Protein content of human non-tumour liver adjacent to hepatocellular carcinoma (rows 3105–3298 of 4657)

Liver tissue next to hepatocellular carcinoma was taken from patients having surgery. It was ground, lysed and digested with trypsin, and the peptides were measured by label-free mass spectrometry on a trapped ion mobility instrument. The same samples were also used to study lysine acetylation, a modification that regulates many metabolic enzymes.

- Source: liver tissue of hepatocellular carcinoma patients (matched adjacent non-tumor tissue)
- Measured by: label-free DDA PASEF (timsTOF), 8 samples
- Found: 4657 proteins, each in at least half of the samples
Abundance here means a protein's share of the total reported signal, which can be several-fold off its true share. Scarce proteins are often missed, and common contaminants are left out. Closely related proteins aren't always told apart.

{"rank": 3105, "gene_name": "SMS", "protein_id": "P52788", "protein_name": "Spermine synthase", "abundance (ppm)": 12}
{"rank": 3106, "gene_name": "WDR82", "protein_id": "Q6UXN9", "protein_name": "WD repeat-containing protein 82", "abundance (ppm)": 12}
{"rank": 3107, "gene_name": "PRODH", "protein_id": "O43272", "protein_name": "Proline dehydrogenase 1, mitochondrial", "abundance (ppm)": 12}
{"rank": 3108, "gene_name": "ACTR10", "protein_id": "Q9NZ32", "protein_name": "Actin-related protein 10", "abundance (ppm)": 11}
{"rank": 3109, "gene_name": "DNAJC5", "protein_id": "Q9H3Z4", "protein_name": "DnaJ homolog subfamily C member 5", "abundance (ppm)": 11}
{"rank": 3110, "gene_name": "MYO5B", "protein_id": "Q9ULV0", "protein_name": "Unconventional myosin-Vb", "abundance (ppm)": 11}
{"rank": 3111, "gene_name": "RCN2", "protein_id": "Q14257", "protein_name": "Reticulocalbin-2", "abundance (ppm)": 11}
{"rank": 3112, "gene_name": "NUP62", "protein_id": "P37198", "protein_name": "Nuclear pore glycoprotein p62", "abundance (ppm)": 11}
{"rank": 3113, "gene_name": "TTPAL", "protein_id": "Q9BTX7", "protein_name": "Alpha-tocopherol transfer protein-like", "abundance (ppm)": 11}
{"rank": 3114, "gene_name": "STUB1", "protein_id": "Q9UNE7", "protein_name": "E3 ubiquitin-protein ligase CHIP", "abundance (ppm)": 11}
{"rank": 3115, "gene_name": "RNASE3", "protein_id": "P12724", "protein_name": "Eosinophil cationic protein", "abundance (ppm)": 11}
{"rank": 3116, "gene_name": "VPS18", "protein_id": "Q9P253", "protein_name": "Vacuolar protein sorting-associated protein 18 homolog", "abundance (ppm)": 11}
{"rank": 3117, "gene_name": "SPG7", "protein_id": "Q9UQ90", "protein_name": "Mitochondrial inner membrane m-AAA protease component paraplegin", "abundance (ppm)": 11}
{"rank": 3118, "gene_name": "MARS2", "protein_id": "Q96GW9", "protein_name": "Methionine--tRNA ligase, mitochondrial", "abundance (ppm)": 11}
{"rank": 3119, "gene_name": "VCPIP1", "protein_id": "Q96JH7", "protein_name": "Deubiquitinating protein VCPIP1", "abundance (ppm)": 11}
{"rank": 3120, "gene_name": "CADM1", "protein_id": "Q9BY67", "protein_name": "Cell adhesion molecule 1", "abundance (ppm)": 11}
{"rank": 3121, "gene_name": "MFF", "protein_id": "Q9GZY8", "protein_name": "Mitochondrial fission factor", "abundance (ppm)": 11}
{"rank": 3122, "gene_name": "CDK5", "protein_id": "Q00535", "protein_name": "Cyclin-dependent kinase 5", "abundance (ppm)": 11}
{"rank": 3123, "gene_name": "PUDP", "protein_id": "Q08623", "protein_name": "Pseudouridine-5'-phosphatase", "abundance (ppm)": 11}
{"rank": 3124, "gene_name": "PLRG1", "protein_id": "O43660", "protein_name": "Pleiotropic regulator 1", "abundance (ppm)": 11}
{"rank": 3125, "gene_name": "DUT", "protein_id": "P33316", "protein_name": "Deoxyuridine 5'-triphosphate nucleotidohydrolase, mitochondrial", "abundance (ppm)": 11}
{"rank": 3126, "gene_name": "TBRG4", "protein_id": "Q969Z0", "protein_name": "FAST kinase domain-containing protein 4", "abundance (ppm)": 11}
{"rank": 3127, "gene_name": "RDH5", "protein_id": "Q92781", "protein_name": "Retinol dehydrogenase 5", "abundance (ppm)": 11}
{"rank": 3128, "gene_name": "EMC8", "protein_id": "O43402", "protein_name": "ER membrane protein complex subunit 8", "abundance (ppm)": 11}
{"rank": 3129, "gene_name": "ITGB3", "protein_id": "P05106", "protein_name": "Integrin beta-3", "abundance (ppm)": 11}
{"rank": 3130, "gene_name": "AGPAT1", "protein_id": "Q99943", "protein_name": "1-acyl-sn-glycerol-3-phosphate acyltransferase alpha", "abundance (ppm)": 11}
{"rank": 3131, "gene_name": "MMS19", "protein_id": "Q96T76", "protein_name": "MMS19 nucleotide excision repair protein homolog", "abundance (ppm)": 11}
{"rank": 3132, "gene_name": "BTD", "protein_id": "P43251", "protein_name": "Biotinidase", "abundance (ppm)": 11}
{"rank": 3133, "gene_name": "GRB14", "protein_id": "Q14449", "protein_name": "Growth factor receptor-bound protein 14", "abundance (ppm)": 11}
{"rank": 3134, "gene_name": "RBBP7", "protein_id": "Q16576", "protein_name": "Histone-binding protein RBBP7", "abundance (ppm)": 11}
{"rank": 3135, "gene_name": "APBB1IP", "protein_id": "Q7Z5R6", "protein_name": "Amyloid beta A4 precursor protein-binding family B member 1-interacting protein", "abundance (ppm)": 11}
{"rank": 3136, "gene_name": "CLRN3", "protein_id": "Q8NCR9", "protein_name": "Clarin-3", "abundance (ppm)": 11}
{"rank": 3137, "gene_name": "DCAKD", "protein_id": "Q8WVC6", "protein_name": "Dephospho-CoA kinase domain-containing protein", "abundance (ppm)": 11}
{"rank": 3138, "gene_name": "WNK1", "protein_id": "Q9H4A3", "protein_name": "Serine/threonine-protein kinase WNK1", "abundance (ppm)": 11}
{"rank": 3139, "gene_name": "RIC8A", "protein_id": "Q9NPQ8", "protein_name": "Chaperone Ric-8A", "abundance (ppm)": 11}
{"rank": 3140, "gene_name": "CHMP6", "protein_id": "Q96FZ7", "protein_name": "Charged multivesicular body protein 6", "abundance (ppm)": 11}
{"rank": 3141, "gene_name": "RUSF1", "protein_id": "Q96GQ5", "protein_name": "RUS family member 1", "abundance (ppm)": 11}
{"rank": 3142, "gene_name": "USP39", "protein_id": "Q53GS9", "protein_name": "Ubiquitin carboxyl-terminal hydrolase 39", "abundance (ppm)": 11}
{"rank": 3143, "gene_name": "STING1", "protein_id": "Q86WV6", "protein_name": "Stimulator of interferon genes protein", "abundance (ppm)": 11}
{"rank": 3144, "gene_name": "CD38", "protein_id": "P28907", "protein_name": "ADP-ribosyl cyclase/cyclic ADP-ribose hydrolase 1", "abundance (ppm)": 11}
{"rank": 3145, "gene_name": "CERT1", "protein_id": "Q9Y5P4", "protein_name": "Ceramide transfer protein", "abundance (ppm)": 11}
{"rank": 3146, "gene_name": "SNRPA1", "protein_id": "P09661", "protein_name": "U2 small nuclear ribonucleoprotein A'", "abundance (ppm)": 11}
{"rank": 3147, "gene_name": "YTHDF3", "protein_id": "Q7Z739", "protein_name": "YTH domain-containing family protein 3", "abundance (ppm)": 11}
{"rank": 3148, "gene_name": "NMD3", "protein_id": "Q96D46", "protein_name": "60S ribosomal export protein NMD3", "abundance (ppm)": 11}
{"rank": 3149, "gene_name": "ARAF", "protein_id": "P10398", "protein_name": "Serine/threonine-protein kinase A-Raf", "abundance (ppm)": 11}
{"rank": 3150, "gene_name": "RAB12", "protein_id": "Q6IQ22", "protein_name": "Ras-related protein Rab-12", "abundance (ppm)": 11}
{"rank": 3151, "gene_name": "COG5", "protein_id": "Q9UP83", "protein_name": "Conserved oligomeric Golgi complex subunit 5", "abundance (ppm)": 11}
{"rank": 3152, "gene_name": "ATL2", "protein_id": "Q8NHH9", "protein_name": "Atlastin-2", "abundance (ppm)": 11}
{"rank": 3153, "gene_name": "ELAC2", "protein_id": "Q9BQ52", "protein_name": "Zinc phosphodiesterase ELAC protein 2", "abundance (ppm)": 11}
{"rank": 3154, "gene_name": "NTPCR", "protein_id": "Q9BSD7", "protein_name": "Cancer-related nucleoside-triphosphatase", "abundance (ppm)": 11}
{"rank": 3155, "gene_name": "CYGB", "protein_id": "Q8WWM9", "protein_name": "Cytoglobin", "abundance (ppm)": 11}
{"rank": 3156, "gene_name": "GFER", "protein_id": "P55789", "protein_name": "FAD-linked sulfhydryl oxidase ALR", "abundance (ppm)": 11}
{"rank": 3157, "gene_name": "PPM1G", "protein_id": "O15355", "protein_name": "Protein phosphatase 1G", "abundance (ppm)": 11}
{"rank": 3158, "gene_name": "STK10", "protein_id": "O94804", "protein_name": "Serine/threonine-protein kinase 10", "abundance (ppm)": 11}
{"rank": 3159, "gene_name": "CHCHD4", "protein_id": "Q8N4Q1", "protein_name": "Mitochondrial intermembrane space import and assembly protein 40", "abundance (ppm)": 11}
{"rank": 3160, "gene_name": "MBOAT7", "protein_id": "Q96N66", "protein_name": "Membrane-bound acylglycerophosphatidylinositol O-acyltransferase MBOAT7", "abundance (ppm)": 11}
{"rank": 3161, "gene_name": "NIBAN1", "protein_id": "Q9BZQ8", "protein_name": "Protein Niban 1", "abundance (ppm)": 11}
{"rank": 3162, "gene_name": "EDC4", "protein_id": "Q6P2E9", "protein_name": "Enhancer of mRNA-decapping protein 4", "abundance (ppm)": 11}
{"rank": 3163, "gene_name": "GPR89B", "protein_id": "P0CG08", "protein_name": "Golgi pH regulator B", "abundance (ppm)": 11}
{"rank": 3164, "gene_name": "CD82", "protein_id": "P27701", "protein_name": "CD82 antigen", "abundance (ppm)": 11}
{"rank": 3165, "gene_name": "CHMP2A", "protein_id": "O43633", "protein_name": "Charged multivesicular body protein 2a", "abundance (ppm)": 11}
{"rank": 3166, "gene_name": "UBE2Z", "protein_id": "Q9H832", "protein_name": "Ubiquitin-conjugating enzyme E2 Z", "abundance (ppm)": 11}
{"rank": 3167, "gene_name": "TP53RK", "protein_id": "Q96S44", "protein_name": "EKC/KEOPS complex subunit TP53RK", "abundance (ppm)": 11}
{"rank": 3168, "gene_name": "PCYT1A", "protein_id": "P49585", "protein_name": "Choline-phosphate cytidylyltransferase A", "abundance (ppm)": 11}
{"rank": 3169, "gene_name": "HTATSF1", "protein_id": "O43719", "protein_name": "17S U2 SnRNP complex component HTATSF1", "abundance (ppm)": 11}
{"rank": 3170, "gene_name": "ENO2", "protein_id": "P09104", "protein_name": "Gamma-enolase", "abundance (ppm)": 11}
{"rank": 3171, "gene_name": "CTPS2", "protein_id": "Q9NRF8", "protein_name": "CTP synthase 2", "abundance (ppm)": 11}
{"rank": 3172, "gene_name": "RNPS1", "protein_id": "Q15287", "protein_name": "RNA-binding protein with serine-rich domain 1", "abundance (ppm)": 11}
{"rank": 3173, "gene_name": "SFXN4", "protein_id": "Q6P4A7", "protein_name": "Sideroflexin-4", "abundance (ppm)": 11}
{"rank": 3174, "gene_name": "ELP3", "protein_id": "Q9H9T3", "protein_name": "Elongator complex protein 3", "abundance (ppm)": 11}
{"rank": 3175, "gene_name": "ANK3", "protein_id": "Q12955", "protein_name": "Ankyrin-3", "abundance (ppm)": 11}
{"rank": 3176, "gene_name": "RAB17", "protein_id": "Q9H0T7", "protein_name": "Ras-related protein Rab-17", "abundance (ppm)": 11}
{"rank": 3177, "gene_name": "VNN1", "protein_id": "O95497", "protein_name": "Pantetheinase", "abundance (ppm)": 11}
{"rank": 3178, "gene_name": "MRPS34", "protein_id": "P82930", "protein_name": "Small ribosomal subunit protein mS34", "abundance (ppm)": 11}
{"rank": 3179, "gene_name": "ASPN", "protein_id": "Q9BXN1", "protein_name": "Asporin", "abundance (ppm)": 11}
{"rank": 3180, "gene_name": "PRPF3", "protein_id": "O43395", "protein_name": "U4/U6 small nuclear ribonucleoprotein Prp3", "abundance (ppm)": 11}
{"rank": 3181, "gene_name": "HYI", "protein_id": "Q5T013", "protein_name": "Putative hydroxypyruvate isomerase", "abundance (ppm)": 11}
{"rank": 3182, "gene_name": "EHBP1", "protein_id": "Q8NDI1", "protein_name": "EH domain-binding protein 1", "abundance (ppm)": 11}
{"rank": 3183, "gene_name": "WASF2", "protein_id": "Q9Y6W5", "protein_name": "Actin-binding protein WASF2", "abundance (ppm)": 11}
{"rank": 3184, "gene_name": "METTL3", "protein_id": "Q86U44", "protein_name": "N(6)-adenosine-methyltransferase catalytic subunit METTL3", "abundance (ppm)": 11}
{"rank": 3185, "gene_name": "TRAPPC4", "protein_id": "Q9Y296", "protein_name": "Trafficking protein particle complex subunit 4", "abundance (ppm)": 11}
{"rank": 3186, "gene_name": "TMX2", "protein_id": "Q9Y320", "protein_name": "Thioredoxin-related transmembrane protein 2", "abundance (ppm)": 11}
{"rank": 3187, "gene_name": "STX5", "protein_id": "Q13190", "protein_name": "Syntaxin-5", "abundance (ppm)": 11}
{"rank": 3188, "gene_name": "RRAGA", "protein_id": "Q7L523", "protein_name": "Ras-related GTP-binding protein A", "abundance (ppm)": 11}
{"rank": 3189, "gene_name": "CLDN1", "protein_id": "O95832", "protein_name": "Claudin-1", "abundance (ppm)": 11}
{"rank": 3190, "gene_name": "CNRIP1", "protein_id": "Q96F85", "protein_name": "CB1 cannabinoid receptor-interacting protein 1", "abundance (ppm)": 11}
{"rank": 3191, "gene_name": "GOLM2", "protein_id": "Q6P4E1", "protein_name": "Protein GOLM2", "abundance (ppm)": 11}
{"rank": 3192, "gene_name": "PIK3R1", "protein_id": "P27986", "protein_name": "Phosphatidylinositol 3-kinase regulatory subunit alpha", "abundance (ppm)": 11}
{"rank": 3193, "gene_name": "ZZEF1", "protein_id": "O43149", "protein_name": "Zinc finger ZZ-type and EF-hand domain-containing protein 1", "abundance (ppm)": 11}
{"rank": 3194, "gene_name": "SNTB2", "protein_id": "Q13425", "protein_name": "Beta-2-syntrophin", "abundance (ppm)": 11}
{"rank": 3195, "gene_name": "SLC67A1", "protein_id": "Q96BI1", "protein_name": "Solute carrier family 67 member A1", "abundance (ppm)": 11}
{"rank": 3196, "gene_name": "TRIM47", "protein_id": "Q96LD4", "protein_name": "E3 ubiquitin-protein ligase TRIM47", "abundance (ppm)": 11}
{"rank": 3197, "gene_name": "PLEK", "protein_id": "P08567", "protein_name": "Pleckstrin", "abundance (ppm)": 11}
{"rank": 3198, "gene_name": "NUDT2", "protein_id": "P50583", "protein_name": "Bis(5'-nucleosyl)-tetraphosphatase [asymmetrical]", "abundance (ppm)": 11}
{"rank": 3199, "gene_name": "ALG6", "protein_id": "Q9Y672", "protein_name": "Dolichyl pyrophosphate Man9GlcNAc2 alpha-1,3-glucosyltransferase", "abundance (ppm)": 11}
{"rank": 3200, "gene_name": "RP2", "protein_id": "O75695", "protein_name": "Protein XRP2", "abundance (ppm)": 11}
{"rank": 3201, "gene_name": "ARHGEF7", "protein_id": "Q14155", "protein_name": "Rho guanine nucleotide exchange factor 7", "abundance (ppm)": 11}
{"rank": 3202, "gene_name": "SLC38A10", "protein_id": "Q9HBR0", "protein_name": "Solute carrier family 38 member 10", "abundance (ppm)": 11}
{"rank": 3203, "gene_name": "MTMR6", "protein_id": "Q9Y217", "protein_name": "Phosphatidylinositol-3,5-bisphosphate 3-phosphatase MTMR6", "abundance (ppm)": 10}
{"rank": 3204, "gene_name": "ATAD3B", "protein_id": "Q5T9A4", "protein_name": "ATPase family AAA domain-containing protein 3B", "abundance (ppm)": 10}
{"rank": 3205, "gene_name": "QTRT1", "protein_id": "Q9BXR0", "protein_name": "Queuine tRNA-ribosyltransferase catalytic subunit 1", "abundance (ppm)": 10}
{"rank": 3206, "gene_name": "CRTAP", "protein_id": "O75718", "protein_name": "Cartilage-associated protein", "abundance (ppm)": 10}
{"rank": 3207, "gene_name": "BAIAP2", "protein_id": "Q9UQB8", "protein_name": "BAR/IMD domain-containing adapter protein 2", "abundance (ppm)": 10}
{"rank": 3208, "gene_name": "GIT2", "protein_id": "Q14161", "protein_name": "ARF GTPase-activating protein GIT2", "abundance (ppm)": 10}
{"rank": 3209, "gene_name": "AUP1", "protein_id": "Q9Y679", "protein_name": "Lipid droplet-regulating VLDL assembly factor AUP1", "abundance (ppm)": 10}
{"rank": 3210, "gene_name": "RBM3", "protein_id": "P98179", "protein_name": "RNA-binding protein 3", "abundance (ppm)": 10}
{"rank": 3211, "gene_name": "CNN1", "protein_id": "P51911", "protein_name": "Calponin-1", "abundance (ppm)": 10}
{"rank": 3212, "gene_name": "TMEM14C", "protein_id": "Q9P0S9", "protein_name": "Transmembrane protein 14C", "abundance (ppm)": 10}
{"rank": 3213, "gene_name": "STAG2", "protein_id": "Q8N3U4", "protein_name": "Cohesin subunit SA-2", "abundance (ppm)": 10}
{"rank": 3214, "gene_name": "IKBIP", "protein_id": "Q70UQ0", "protein_name": "Inhibitor of nuclear factor kappa-B kinase-interacting protein", "abundance (ppm)": 10}
{"rank": 3215, "gene_name": "IGHV5-51", "protein_id": "A0A0C4DH38", "protein_name": "Immunoglobulin heavy variable 5-51", "abundance (ppm)": 10}
{"rank": 3216, "gene_name": "SUPT5H", "protein_id": "O00267", "protein_name": "Transcription elongation factor SPT5", "abundance (ppm)": 10}
{"rank": 3217, "gene_name": "SCRIB", "protein_id": "Q14160", "protein_name": "Protein scribble homolog", "abundance (ppm)": 10}
{"rank": 3218, "gene_name": "SCO2", "protein_id": "O43819", "protein_name": "Protein SCO2 homolog, mitochondrial", "abundance (ppm)": 10}
{"rank": 3219, "gene_name": "DNAH17", "protein_id": "Q9UFH2", "protein_name": "Dynein axonemal heavy chain 17", "abundance (ppm)": 10}
{"rank": 3220, "gene_name": "PLXNB1", "protein_id": "O43157", "protein_name": "Plexin-B1", "abundance (ppm)": 10}
{"rank": 3221, "gene_name": "MYO1F", "protein_id": "O00160", "protein_name": "Unconventional myosin-If", "abundance (ppm)": 10}
{"rank": 3222, "gene_name": "MRPL49", "protein_id": "Q13405", "protein_name": "Large ribosomal subunit protein mL49", "abundance (ppm)": 10}
{"rank": 3223, "gene_name": "STRN", "protein_id": "O43815", "protein_name": "Striatin", "abundance (ppm)": 10}
{"rank": 3224, "gene_name": "NAT2", "protein_id": "P11245", "protein_name": "Arylamine N-acetyltransferase 2", "abundance (ppm)": 10}
{"rank": 3225, "gene_name": "H2AZ2", "protein_id": "Q71UI9", "protein_name": "Histone H2A.V", "abundance (ppm)": 10}
{"rank": 3226, "gene_name": "PRKRA", "protein_id": "O75569", "protein_name": "Interferon-inducible double-stranded RNA-dependent protein kinase activator A", "abundance (ppm)": 10}
{"rank": 3227, "gene_name": "VAMP4", "protein_id": "O75379", "protein_name": "Vesicle-associated membrane protein 4", "abundance (ppm)": 10}
{"rank": 3228, "gene_name": "APPL2", "protein_id": "Q8NEU8", "protein_name": "DCC-interacting protein 13-beta", "abundance (ppm)": 10}
{"rank": 3229, "gene_name": "TCIRG1", "protein_id": "Q13488", "protein_name": "V-type proton ATPase 116 kDa subunit a 3", "abundance (ppm)": 10}
{"rank": 3230, "gene_name": "ALG11", "protein_id": "Q2TAA5", "protein_name": "GDP-Man:Man(3)GlcNAc(2)-PP-Dol alpha-1,2-mannosyltransferase", "abundance (ppm)": 10}
{"rank": 3231, "gene_name": "STARD5", "protein_id": "Q9NSY2", "protein_name": "StAR-related lipid transfer protein 5", "abundance (ppm)": 10}
{"rank": 3232, "gene_name": "MT-ND1", "protein_id": "P03886", "protein_name": "NADH-ubiquinone oxidoreductase chain 1", "abundance (ppm)": 10}
{"rank": 3233, "gene_name": "CPSF7", "protein_id": "Q8N684", "protein_name": "Cleavage and polyadenylation specificity factor subunit 7", "abundance (ppm)": 10}
{"rank": 3234, "gene_name": "FUS", "protein_id": "P35637", "protein_name": "RNA-binding protein FUS", "abundance (ppm)": 10}
{"rank": 3235, "gene_name": "ITIH3", "protein_id": "Q06033", "protein_name": "Inter-alpha-trypsin inhibitor heavy chain H3", "abundance (ppm)": 10}
{"rank": 3236, "gene_name": "COLEC11", "protein_id": "Q9BWP8", "protein_name": "Collectin-11", "abundance (ppm)": 10}
{"rank": 3237, "gene_name": "CPD", "protein_id": "O75976", "protein_name": "Carboxypeptidase D", "abundance (ppm)": 10}
{"rank": 3238, "gene_name": "HMBS", "protein_id": "P08397", "protein_name": "Porphobilinogen deaminase", "abundance (ppm)": 10}
{"rank": 3239, "gene_name": "GPT2", "protein_id": "Q8TD30", "protein_name": "Alanine aminotransferase 2", "abundance (ppm)": 10}
{"rank": 3240, "gene_name": "PRPF40A", "protein_id": "O75400", "protein_name": "Pre-mRNA-processing factor 40 homolog A", "abundance (ppm)": 10}
{"rank": 3241, "gene_name": "SCYL2", "protein_id": "Q6P3W7", "protein_name": "SCY1-like protein 2", "abundance (ppm)": 10}
{"rank": 3242, "gene_name": "CDK6", "protein_id": "Q00534", "protein_name": "Cyclin-dependent kinase 6", "abundance (ppm)": 10}
{"rank": 3243, "gene_name": "CREB1", "protein_id": "P16220", "protein_name": "Cyclic AMP-responsive element-binding protein 1", "abundance (ppm)": 10}
{"rank": 3244, "gene_name": "GIMAP1", "protein_id": "Q8WWP7", "protein_name": "GTPase IMAP family member 1", "abundance (ppm)": 10}
{"rank": 3245, "gene_name": "LARP1", "protein_id": "Q6PKG0", "protein_name": "La-related protein 1", "abundance (ppm)": 10}
{"rank": 3246, "gene_name": "ITGA9", "protein_id": "Q13797", "protein_name": "Integrin alpha-9", "abundance (ppm)": 10}
{"rank": 3247, "gene_name": "ISCU", "protein_id": "Q9H1K1", "protein_name": "Iron-sulfur cluster assembly enzyme ISCU", "abundance (ppm)": 10}
{"rank": 3248, "gene_name": "BRCC3", "protein_id": "P46736", "protein_name": "Lys-63-specific deubiquitinase BRCC36", "abundance (ppm)": 10}
{"rank": 3249, "gene_name": "TLN2", "protein_id": "Q9Y4G6", "protein_name": "Talin-2", "abundance (ppm)": 10}
{"rank": 3250, "gene_name": "MAPK9", "protein_id": "P45984", "protein_name": "Mitogen-activated protein kinase 9", "abundance (ppm)": 10}
{"rank": 3251, "gene_name": "PPP3R1", "protein_id": "P63098", "protein_name": "Calcineurin subunit B type 1", "abundance (ppm)": 10}
{"rank": 3252, "gene_name": "Mgu", "protein_id": "P10746", "protein_name": "Uroporphyrinogen-III synthase", "abundance (ppm)": 10}
{"rank": 3253, "gene_name": "NDUFAF3", "protein_id": "Q9BU61", "protein_name": "NADH dehydrogenase [ubiquinone] 1 alpha subcomplex assembly factor 3", "abundance (ppm)": 9.9}
{"rank": 3254, "gene_name": "FHIP2A", "protein_id": "Q5W0V3", "protein_name": "FHF complex subunit HOOK interacting protein 2A", "abundance (ppm)": 9.9}
{"rank": 3255, "gene_name": "OXA1L", "protein_id": "Q15070", "protein_name": "Mitochondrial inner membrane protein OXA1L", "abundance (ppm)": 9.9}
{"rank": 3256, "gene_name": "CLASP1", "protein_id": "Q7Z460", "protein_name": "CLIP-associating protein 1", "abundance (ppm)": 9.9}
{"rank": 3257, "gene_name": "LIPC", "protein_id": "P11150", "protein_name": "Hepatic triacylglycerol lipase", "abundance (ppm)": 9.9}
{"rank": 3258, "gene_name": "DOCK7", "protein_id": "Q96N67", "protein_name": "Dedicator of cytokinesis protein 7", "abundance (ppm)": 9.9}
{"rank": 3259, "gene_name": "NMRAL1", "protein_id": "Q9HBL8", "protein_name": "NmrA-like family domain-containing protein 1", "abundance (ppm)": 9.9}
{"rank": 3260, "gene_name": "ARAP1", "protein_id": "Q96P48", "protein_name": "Arf-GAP with Rho-GAP domain, ANK repeat and PH domain-containing protein 1", "abundance (ppm)": 9.9}
{"rank": 3261, "gene_name": "STX18", "protein_id": "Q9P2W9", "protein_name": "Syntaxin-18", "abundance (ppm)": 9.8}
{"rank": 3262, "gene_name": "MTA2", "protein_id": "O94776", "protein_name": "Metastasis-associated protein MTA2", "abundance (ppm)": 9.8}
{"rank": 3263, "gene_name": "DHRS11", "protein_id": "Q6UWP2", "protein_name": "Dehydrogenase/reductase SDR family member 11", "abundance (ppm)": 9.8}
{"rank": 3264, "gene_name": "SDR39U1", "protein_id": "Q9NRG7", "protein_name": "Epimerase family protein SDR39U1", "abundance (ppm)": 9.8}
{"rank": 3265, "gene_name": "EML1", "protein_id": "O00423", "protein_name": "Echinoderm microtubule-associated protein-like 1", "abundance (ppm)": 9.8}
{"rank": 3266, "gene_name": "CDKN2AIP", "protein_id": "Q9NXV6", "protein_name": "CDKN2A-interacting protein", "abundance (ppm)": 9.8}
{"rank": 3267, "gene_name": "MSR1", "protein_id": "P21757", "protein_name": "Macrophage scavenger receptor types I and II", "abundance (ppm)": 9.8}
{"rank": 3268, "gene_name": "SNX17", "protein_id": "Q15036", "protein_name": "Sorting nexin-17", "abundance (ppm)": 9.8}
{"rank": 3269, "gene_name": "PLSCR4", "protein_id": "Q9NRQ2", "protein_name": "Phospholipid scramblase 4", "abundance (ppm)": 9.8}
{"rank": 3270, "gene_name": "TM9SF1", "protein_id": "O15321", "protein_name": "Transmembrane 9 superfamily member 1", "abundance (ppm)": 9.8}
{"rank": 3271, "gene_name": "SPG21", "protein_id": "Q9NZD8", "protein_name": "Maspardin", "abundance (ppm)": 9.7}
{"rank": 3272, "gene_name": "SGSH", "protein_id": "P51688", "protein_name": "N-sulphoglucosamine sulphohydrolase", "abundance (ppm)": 9.7}
{"rank": 3273, "gene_name": "YME1L1", "protein_id": "Q96TA2", "protein_name": "ATP-dependent zinc metalloprotease YME1L1", "abundance (ppm)": 9.7}
{"rank": 3274, "gene_name": "TINAGL1", "protein_id": "Q9GZM7", "protein_name": "Tubulointerstitial nephritis antigen-like", "abundance (ppm)": 9.7}
{"rank": 3275, "gene_name": "DDX18", "protein_id": "Q9NVP1", "protein_name": "ATP-dependent RNA helicase DDX18", "abundance (ppm)": 9.7}
{"rank": 3276, "gene_name": "RABGGTB", "protein_id": "P53611", "protein_name": "Geranylgeranyl transferase type-2 subunit beta", "abundance (ppm)": 9.7}
{"rank": 3277, "gene_name": "CHCHD6", "protein_id": "Q9BRQ6", "protein_name": "MICOS complex subunit MIC25", "abundance (ppm)": 9.7}
{"rank": 3278, "gene_name": "SHC1", "protein_id": "P29353", "protein_name": "SHC-transforming protein 1", "abundance (ppm)": 9.7}
{"rank": 3279, "gene_name": "BRI3BP", "protein_id": "Q8WY22", "protein_name": "BRI3-binding protein", "abundance (ppm)": 9.7}
{"rank": 3280, "gene_name": "MRPL38", "protein_id": "Q96DV4", "protein_name": "Large ribosomal subunit protein mL38", "abundance (ppm)": 9.7}
{"rank": 3281, "gene_name": "GOLGA5", "protein_id": "Q8TBA6", "protein_name": "Golgin subfamily A member 5", "abundance (ppm)": 9.6}
{"rank": 3282, "gene_name": "BAG2", "protein_id": "O95816", "protein_name": "BAG family molecular chaperone regulator 2", "abundance (ppm)": 9.6}
{"rank": 3283, "gene_name": "DMAC2L", "protein_id": "Q99766", "protein_name": "ATP synthase subunit s, mitochondrial", "abundance (ppm)": 9.6}
{"rank": 3284, "gene_name": "FAM185A", "protein_id": "Q8N0U4", "protein_name": "Protein FAM185A", "abundance (ppm)": 9.6}
{"rank": 3285, "gene_name": "NUP188", "protein_id": "Q5SRE5", "protein_name": "Nucleoporin NUP188", "abundance (ppm)": 9.6}
{"rank": 3286, "gene_name": "CAVIN3", "protein_id": "Q969G5", "protein_name": "Caveolae-associated protein 3", "abundance (ppm)": 9.6}
{"rank": 3287, "gene_name": "PTP4A1", "protein_id": "Q93096", "protein_name": "Protein tyrosine phosphatase type IVA 1", "abundance (ppm)": 9.6}
{"rank": 3288, "gene_name": "LYN", "protein_id": "P07948", "protein_name": "Tyrosine-protein kinase Lyn", "abundance (ppm)": 9.6}
{"rank": 3289, "gene_name": "SNRPB2", "protein_id": "P08579", "protein_name": "U2 small nuclear ribonucleoprotein B''", "abundance (ppm)": 9.6}
{"rank": 3290, "gene_name": "ABRACL", "protein_id": "Q9P1F3", "protein_name": "Costars family protein ABRACL", "abundance (ppm)": 9.6}
{"rank": 3291, "gene_name": "PARP14", "protein_id": "Q460N5", "protein_name": "Protein mono-ADP-ribosyltransferase PARP14", "abundance (ppm)": 9.5}
{"rank": 3292, "gene_name": "SNX18", "protein_id": "Q96RF0", "protein_name": "Sorting nexin-18", "abundance (ppm)": 9.5}
{"rank": 3293, "gene_name": "TBCE", "protein_id": "Q15813", "protein_name": "Tubulin-specific chaperone E", "abundance (ppm)": 9.5}
{"rank": 3294, "gene_name": "COQ7", "protein_id": "Q99807", "protein_name": "NADPH-dependent 3-demethoxyubiquinone 3-hydroxylase, mitochondrial", "abundance (ppm)": 9.5}
{"rank": 3295, "gene_name": "TSPAN9", "protein_id": "O75954", "protein_name": "Tetraspanin-9", "abundance (ppm)": 9.5}
{"rank": 3296, "gene_name": "AGFG2", "protein_id": "O95081", "protein_name": "Arf-GAP domain and FG repeat-containing protein 2", "abundance (ppm)": 9.5}
{"rank": 3297, "gene_name": "TOR1B", "protein_id": "O14657", "protein_name": "Torsin-1B", "abundance (ppm)": 9.5}
{"rank": 3298, "gene_name": "DDX23", "protein_id": "Q9BUQ8", "protein_name": "Probable ATP-dependent RNA helicase DDX23", "abundance (ppm)": 9.5}